# Proteome of human kucg_2 iPS cells with inducible KRAB-dCas9 compared with the parental line

A kucg_2 human induced pluripotent stem cell line engineered to carry doxycycline-inducible KRAB-dCas9, the repressive dCas9 fusion used for CRISPR interference screens, was compared with its unmodified parental line by label-free proteomics. This shows whether introducing the inducible system altered the cells' baseline protein content.

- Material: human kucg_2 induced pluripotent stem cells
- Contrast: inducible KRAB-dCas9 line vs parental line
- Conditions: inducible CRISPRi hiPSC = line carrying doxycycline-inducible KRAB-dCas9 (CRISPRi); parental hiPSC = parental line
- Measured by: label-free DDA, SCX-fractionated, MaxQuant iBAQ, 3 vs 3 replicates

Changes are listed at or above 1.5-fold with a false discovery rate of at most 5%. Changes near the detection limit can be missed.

Of 7690 proteins compared, 1 was higher and 1 lower in “inducible CRISPRi hiPSC” than in “parental hiPSC”.

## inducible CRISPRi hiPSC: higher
Gene	Description	Fold change	q
HPDL	4-hydroxyphenylpyruvate dioxygenase-like protein	6.1×	0.04

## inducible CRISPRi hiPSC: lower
Gene	Name	Fold change	q
CORO1A	Coronin-1A	22×	0.04

The engineered and parental lines are nearly indistinguishable; HPDL is higher and coronin-1A lower in the engineered line. Because the engineered line was derived separately, these differences may reflect its clonal origin rather than any effect of dCas9 itself.